**Proteins co-purifying with HA-tagged CyRPA from Plasmodium falciparum 3D7 schizonts, without crosslinking**

CyRPA is a merozoite protein of Plasmodium falciparum. It forms the RCR complex with the invasion ligand PfRh5 and PfRh5-interacting protein (PfRipr), and this complex is needed for the parasite to enter human red blood cells. HA-tagged CyRPA was immunoprecipitated with anti-HA beads from detergent extracts of saponin-released schizonts, and the result was compared with the same procedure on untagged 3D7 parasites.

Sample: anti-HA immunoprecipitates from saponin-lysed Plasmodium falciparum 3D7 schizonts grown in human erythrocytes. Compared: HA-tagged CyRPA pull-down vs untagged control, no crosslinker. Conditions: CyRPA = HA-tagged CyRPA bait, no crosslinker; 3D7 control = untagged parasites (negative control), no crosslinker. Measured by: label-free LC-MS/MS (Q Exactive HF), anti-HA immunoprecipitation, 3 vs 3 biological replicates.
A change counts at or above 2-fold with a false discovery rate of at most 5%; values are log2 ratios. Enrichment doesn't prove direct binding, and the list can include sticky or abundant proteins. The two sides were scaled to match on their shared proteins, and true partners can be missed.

Of 478 proteins compared, 3 were enriched.

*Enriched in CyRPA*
gene	name	log2 fold change	consistent replicates	q
RIPR	Rh5-interacting protein	+9.0	3/3	0.003
PF3D7_0917900	Endoplasmic reticulum chaperone BIP	+2.0	3/3	0.05

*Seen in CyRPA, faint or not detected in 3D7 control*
gene	description	replicates detected
CyRPA	Cysteine-rich protective antigen	3/3

PfRipr is strongly co-enriched with the CyRPA bait, which fits their known association in the RCR complex. The ER chaperone BiP also rises, possibly reflecting folding of these cysteine-rich secreted proteins in the parasite secretory pathway.